Title: Sphingosine

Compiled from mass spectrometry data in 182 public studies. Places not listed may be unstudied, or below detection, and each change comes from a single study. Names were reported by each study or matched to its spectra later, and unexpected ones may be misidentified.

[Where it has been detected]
• blood plasma (Homo sapiens); 31 studies
• blood serum (Mus musculus); 13 studies
• blood plasma (Mus musculus); 11 studies
• liver (Mus musculus); 10 studies
• blood serum (Homo sapiens); 9 studies
• feces (Homo sapiens); 7 studies
• brain (Mus musculus); 4 studies
• feces (Mus musculus); 4 studies
• kidney (Mus musculus); 4 studies
• cecal contents (Mus musculus); 4 studies
• HEK293 cells (Homo sapiens); 3 studies
• heart (Mus musculus); 3 studies
• lung (Mus musculus); 3 studies
• cerebral cortex (Mus musculus); 3 studies
• hippocampus (Mus musculus); 3 studies
• feces (microbial community with Homo sapiens); 3 studies
• skeletal muscle (Bos taurus); 2 studies
• liver (Homo sapiens); 2 studies
• urine (Homo sapiens); 2 studies
• A375 cells (Homo sapiens); 2 studies
• cecum (Mus musculus); 2 studies
• bone marrow-derived macrophages (Mus musculus); 2 studies
• basal ganglia (Mus musculus); 2 studies
• cerebellum (Mus musculus); 2 studies
• hypothalamus (Mus musculus); 2 studies
• medulla (Mus musculus); 2 studies
• midbrain (Mus musculus); 2 studies
• olfactory bulb (Mus musculus); 2 studies
• pons (Mus musculus); 2 studies
• thalamus (Mus musculus); 2 studies
• peritoneal macrophages (Mus musculus); 2 studies
• spleen (Mus musculus); 2 studies
• colon contents (Mus musculus); 2 studies
• liver (Rattus norvegicus); 2 studies
• hippocampus (Rattus norvegicus); 2 studies
• right ventricle (Rattus norvegicus); 2 studies
• blood serum (Rattus norvegicus); 2 studies
• blood plasma (Rattus norvegicus); 2 studies
• cultured cells (Acinetobacter johnsonii); 1 study
• cultured cells (Acinetobacter radioresistens); 1 study
• eggs (Aedes albopictus); 1 study
• blood plasma (Bos taurus); 1 study
• uterine fluid (Bos taurus); 1 study
• duodenum (Canis lupus familiaris); 1 study
• ileum (Canis lupus familiaris); 1 study
• colon (Canis lupus familiaris); 1 study
• rectum (Canis lupus familiaris); 1 study
• blood serum (Canis lupus familiaris); 1 study
• MDCK cells (Canis lupus familiaris); 1 study
• larva (Danio rerio); 1 study
• head (Drosophila melanogaster); 1 study
• feces (Felis catus); 1 study
• scalp (Homo sapiens); 1 study
• melanoma cells (Homo sapiens); 1 study
• pluripotent stem cells (Homo sapiens); 1 study
• skeletal muscle (Homo sapiens); 1 study
• PC-3 cells (Homo sapiens); 1 study
• K562 cells (Homo sapiens); 1 study
• blood serum (Homo sapiens with Plasmodium falciparum); 1 study
• platelets (Homo sapiens); 1 study
• MCF7 cells (Homo sapiens); 1 study
• HOG cells (Homo sapiens); 1 study
• brain organoids (Homo sapiens); 1 study
• BT-474 cells (Homo sapiens); 1 study
• superior frontal grey matter (Homo sapiens); 1 study
• superior frontal white matter (Homo sapiens); 1 study
• superior parietal grey matter (Homo sapiens); 1 study
• superior parietal white matter (Homo sapiens); 1 study
• neutrophils (Homo sapiens); 1 study
• thyroid (Homo sapiens); 1 study
• fallopian tube epithelial cells (Homo sapiens); 1 study
• ovarian cancer cells (Homo sapiens); 1 study
• cerebellum (Homo sapiens); 1 study
• inferior temporal gyrus (Homo sapiens); 1 study
• cerebrospinal fluid (Homo sapiens); 1 study
• hippocampus (Homo sapiens); 1 study
• U2OS cells (Homo sapiens); 1 study
• A549 cells (Homo sapiens); 1 study
• MIA PaCa-2 cells (Homo sapiens); 1 study
• iPSC-derived microglia (Homo sapiens); 1 study
• blood (Homo sapiens); 1 study
• vitreous humor (Homo sapiens); 1 study
• A375-VR cells (Homo sapiens); 1 study
• red blood cells (Homo sapiens); 1 study
• 143B cells (Homo sapiens with Saccharomyces cerevisiae); 1 study
• MDS-L cells (Homo sapiens); 1 study
• ear skin (Mus musculus); 1 study
• testis (Mus musculus); 1 study
• embryonic fibroblasts (Mus musculus); 1 study
• embryonic stem cells (Mus musculus); 1 study
• induced pluripotent stem cells (Mus musculus); 1 study
• skeletal muscle (Mus musculus); 1 study
• glioblastoma neurospheres (Mus musculus); 1 study
• placenta (Mus musculus); 1 study
• spinal cord (Mus musculus); 1 study
• cecal contents (Mus musculus with Clostridioides difficile); 1 study
• cecum (Mus musculus with Bacteroides thetaiotaomicron); 1 study
• gastroesophageal junction (Mus musculus); 1 study
• small intestine contents (Mus musculus); 1 study
• cecal contents (Mus musculus with Bacteroides thetaiotaomicron with Clostridium sporogenes with Escherichia coli); 1 study
• cecal contents (Mus musculus with Bacteroides thetaiotaomicron with Clostridium sporogenes with Escherichia coli with Clostridioides difficile); 1 study
• blood plasma (Mus musculus with Plasmodium chabaudi); 1 study
• peritoneal macrophages (Mus musculus with Homo sapiens); 1 study
• red blood cells (Mus musculus); 1 study
• duodenum (Mus musculus); 1 study
• colon (Mus musculus); 1 study
• skeletal muscle (tibialis anterior) (Mus musculus); 1 study
• skeletal muscle (upper arm) (Mus musculus); 1 study
• cecum (Mus musculus with Escherichia coli); 1 study
• spleen B cells (Mus musculus); 1 study
• blood CD8+ T cells (Mus musculus); 1 study
• spleen and lymph node CD8+ T cells (Mus musculus); 1 study
• blood serum (Mus musculus with Toxoplasma gondii); 1 study
• peripheral blood mononuclear cells (Mus musculus); 1 study
• spleen macrophages (Mus musculus); 1 study
• liver macrophages (Mus musculus); 1 study
• cultured kidney cells (Mus musculus); 1 study
• colon mucosa (Mus musculus); 1 study
• CAR-T cells (Mus musculus); 1 study
• CD8 CAR-T cells (Mus musculus); 1 study
• retina (Mus musculus); 1 study
• choroid/RPE (Mus musculus); 1 study
• stomach contents (Mus musculus); 1 study
• proximal small intestine contents (Mus musculus); 1 study
• mid small intestine contents (Mus musculus); 1 study
• distal small intestine contents (Mus musculus); 1 study
• heart ventricle (Mus musculus); 1 study
• liver tumor (Mus musculus); 1 study
• extensor digitorum longus muscle (Mus musculus); 1 study
• soleus muscle (Mus musculus); 1 study
• MPNST cell lines (Mus musculus); 1 study
• gastrocnemius muscle (Mus musculus); 1 study
• CD4+ T cells (Mus musculus); 1 study
• small cell lung cancer cells (Mus musculus); 1 study
• CD8+ T cells (Mus musculus); 1 study
• cortex (Mus musculus); 1 study
• fruit (Phoenix dactylifera); 1 study
• amniotic fluid (Rattus norvegicus); 1 study
• esophageal epithelium (Rattus norvegicus); 1 study
• cortex (Rattus norvegicus); 1 study
• hypothalamus (Rattus norvegicus); 1 study
• gastrocnemius muscle (Rattus norvegicus); 1 study
• skeletal muscle (vastus lateralis) (Rattus norvegicus); 1 study
• heart (Rattus norvegicus); 1 study
• kidney (Rattus norvegicus); 1 study
• adrenal gland (Rattus norvegicus); 1 study
• colon (Rattus norvegicus); 1 study
• spleen (Rattus norvegicus); 1 study
• ovary (Rattus norvegicus); 1 study
• lung (Rattus norvegicus); 1 study
• small intestine (Rattus norvegicus); 1 study
• brown adipose tissue (Rattus norvegicus); 1 study
• white adipose tissue (Rattus norvegicus); 1 study
• vena cava (Rattus norvegicus); 1 study
• adult female worms (Schistosoma mansoni); 1 study
• feces (Sus scrofa); 1 study
• feces (Sus scrofa with Escherichia coli); 1 study
• cultured cells (Trypanosoma brucei brucei); 1 study
• dental plaque (microbial community with Homo sapiens); 1 study
• feces (microbial community with Canis lupus familiaris); 1 study

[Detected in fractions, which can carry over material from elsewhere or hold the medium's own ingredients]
• cultured cells, culture medium (Acinetobacter johnsonii); 1 study
• cultured cells, culture medium (Acinetobacter radioresistens); 1 study
• leaf, apoplastic fluid (Arabidopsis thaliana); 1 study
• skeletal muscle, mitochondria (Homo sapiens); 1 study
• spinal cord, myelin (Mus musculus); 1 study
• kidney cortex, mitochondria (Rattus norvegicus); 1 study
• cultured cells, culture medium (Veillonella parvula); 1 study

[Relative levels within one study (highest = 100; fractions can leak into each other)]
• Mus musculus: thalamus 100, pons 94, hypothalamus 87, midbrain 79, down to olfactory bulb 40

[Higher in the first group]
• blood plasma of adult women | breast cancer vs healthy control | 1.6-fold (n=30)
• serum of male student race walkers | immediately after race walking vs before exercise | 1.6-fold (n=19)
• serum of adults with cholelithiasis vs serum of adults | cholelithiasis with Liver-Gallbladder Damp-Heat syndrome vs healthy | 1.6-fold (n=28)
• bone marrow-derived macrophages from mice | Hif1a knockout vs wild type, both untreated | 2.1-fold (n=4)
• human iPSC-derived brain organoids | PTEN, TP53, CDKN2A and CDKN2B knockout vs wild type, both 4 months old | 1.5-fold (n=5)
• Bacteroides thetaiotaomicron VPI-5482 cultures grown in minimal medium with lactose | spt deletion vs wild type | 1.8-fold (n=3)
• cultured bloodstream-form Trypanosoma brucei brucei strain 427 cells | MMV688776 (0.5 µM, 5 h) vs DMSO | 2.1-fold (n=3)
• cultured bloodstream-form Trypanosoma brucei brucei strain 427 cells | MMV688796 (0.5 µM, 5 h) vs DMSO | 3.5-fold (n=3)
• cultured bloodstream-form Trypanosoma brucei brucei strain 427 cells | MMV688797 (0.5 µM, 5 h) vs DMSO | 1.9-fold (n=4)
• cultured bloodstream-form Trypanosoma brucei brucei strain 427 cells | MMV688958 (0.5 µM, 5 h) vs DMSO | 2.4-fold (n=4)
• stool of healthy adult volunteers | exclusive enteral nutrition diet vs omnivore diet | 1.6-fold (n=10)
• feces of adult male C57BL/6 mice | Altered Schaedler flora colonization vs germ-free | 6.5-fold (n=6)
• gastrocnemius muscle of young (8-week-old) male mice | KPC tumor-bearing vs saline control, young mice | 1.8-fold (n=5)
• heart of adult mice | 11 Gy irradiation vs no irradiation, both iron-infused | 1.8-fold (n=5)
• ventricles of 26-week-old female mice | alkylglycerol diet vs standard chow, in non-transgenic mice | 1.6-fold (n=11)
• human K562 cells | 1000 nM methotrexate (24 h) vs vehicle | 3.4-fold (n=10)
• liver of adult mice | iron dextran infusion vs saline infusion, without irradiation | 2.7-fold (n=4)
• red blood cells of mice | 11 Gy irradiation vs not irradiated, after saline infusion | 1.8-fold (n=4)
• leukodepleted packed red blood cells from healthy adult donors in ACD-A/AS-3 additive solution, cold-stored | 42 days of cold storage vs 1 day | 4.6-fold (n=6)
• right ventricular free wall of adult male rats | monocrotaline with vehicle vs control | 1.9-fold (n=10)

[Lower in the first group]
• blood plasma of adults with stable chronic kidney disease stages III-V not on dialysis | Arabic gum vs placebo | 4.1-fold (n=86)
• bone marrow-derived macrophages from mice | LPS + IFN-gamma (18 h) vs untreated, in wild-type cells | 2.8-fold (n=4)
• bone marrow-derived macrophages from mice | LPS + IFN-gamma (18 h) vs untreated, in Hif1a knockout cells | 5.5-fold (n=4)
• human iPSC-derived brain organoids | PTEN, TP53, CDKN2A and CDKN2B knockout vs wild type, both 1 month old | 2.6-fold (n=5)
• activated splenic naive CD8+ T cells from male C57BL/6J mice, cultured with anti-CD3, anti-CD28 and IL-2 for 24 h | G6pd knockout vs G6pd control | 2.3-fold (n=3)
• activated splenic CD8+ T cells from mice, cultured 24 h with anti-CD3, anti-CD28 and IL-2 | Pgd knockout vs Pgd flox/flox control | 1.6-fold (n=3)
• cecal contents of 129S6/SvEvTac mice | high-fat diet (placebo water) vs chow diet | 3.3-fold (n=4)
• cecal contents of C57BL/6J mice | high-fat diet (placebo water) vs chow diet | 3.2-fold (n=3)
• cecal content of cefoperazone-treated adult C57BL/6 mice | 24 h after C. difficile challenge vs before challenge | 1.7-fold (n=7)
• luminal contents of the cecum of C57BL/6 mice | amoxicillin vs vehicle | 5-fold (n=6)
• luminal contents of the colon of C57BL/6 mice | amoxicillin vs vehicle | 2.9-fold (n=5)
• feces of healthy adult domestic shorthair research cats | clindamycin with synbiotic (end of 21-day treatment) vs baseline | 4.8-fold (n=7)
• stool of healthy adult volunteers | vegan diet vs omnivore diet | 3.2-fold (n=8)
• feces of infants and young children | age 2 months vs birth | 2.9-fold (n=40)
• feces of infants and young children | age 6 months vs birth | 3.7-fold (n=40)
• feces of infants and young children | age 24 months vs birth | 3-fold (n=40)
• feces of female C57BL/6J mice bearing subcutaneous tumors | grain-based chow vs low-fiber purified diet, both with anti-PD-1 | 65-fold (n=6)
• feces of female C57BL/6J mice bearing subcutaneous tumors | high-cellulose purified diet vs low-fiber purified diet, both with anti-PD-1 | 9.2-fold (n=6)
• feces of female C57BL/6J mice bearing subcutaneous tumors | high-cellulose purified diet with 1.9% inulin vs low-fiber purified diet, both with anti-PD-1 | 2.2-fold (n=6)
• feces of female C57BL/6J mice bearing subcutaneous tumors | high-cellulose purified diet with 8% inulin vs low-fiber purified diet, both with anti-PD-1 | 9.7-fold (n=6)
• neurosphere cultures of primary glioblastoma cells from mice | mutant IDH1 (NPAI) vs NPA | quantified only in NPA (n=4)
• human HCT-116 colorectal cancer cells | MGB30 (24 h) vs untreated | 3.3-fold (n=4)
• human HCT-116 colorectal cancer cells | MGB32 (24 h) vs untreated | 17-fold (n=4)
• human MCF7 breast cancer cells | MCJ siRNA knockdown vs control | 2.1-fold (n=4)
• donated human platelet concentrates in plasma | 4 °C without agitation vs 22 °C with agitation, day 7 of storage | 1.6-fold (n=8)
• donated human platelet concentrates in plasma | 4 °C without agitation vs 22 °C with agitation, day 14 of storage | 1.9-fold (n=8)
• right ventricular free wall of adult male rats | SC144 vs vehicle, both in monocrotaline rats | 1.7-fold (n=10)
• small cell lung cancer cells derived from Rb1/Trp53 floxed (RP) mouse tumours | ASCL1-high neuroendocrine floaters vs ASCL1-low non-neuroendocrine stickers | 2.8-fold (n=10)
• spleen of aged C57BL/6 mice | Berkeley sickle cell disease model vs wild type | 2.1-fold (n=8)
• spleen of aged C57BL/6 mice | HbbTh3/+ beta-thalassemia model vs wild type | 1.8-fold (n=9)
• human U2OS osteosarcoma cells with AP20187-dimerizable PERK | AP20187 4 h vs vehicle, wild-type ATF4 | 1.5-fold (n=3)
• human U2OS osteosarcoma cells with AP20187-dimerizable PERK | AP20187 24 h vs vehicle, wild-type ATF4 | 2.2-fold (n=3)

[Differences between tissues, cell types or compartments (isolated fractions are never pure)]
• brain regions of 92-week-old wild-type C57BL/6N mice | olfactory bulb vs cerebral cortex | 1.6-fold lower (n=15)